**ARFGAP2 – ADP ribosylation factor GTPase activating protein 2, Chlorocebus sabaeus [A0A0D9R064]**

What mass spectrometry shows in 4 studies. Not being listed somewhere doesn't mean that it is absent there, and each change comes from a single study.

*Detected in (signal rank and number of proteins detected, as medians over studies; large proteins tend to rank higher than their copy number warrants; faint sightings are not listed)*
Vero E6 cells (Chlorocebus sabaeus with Severe acute respiratory syndrome coronavirus 2); no. 1500 of 4400 (3 studies, 1000 to 2700)
COS-7 cells; no. 2300 of 7900 (1 study)
Vero E6 cells; no. 2100 of 5100 (2 studies, 1400 to 2700)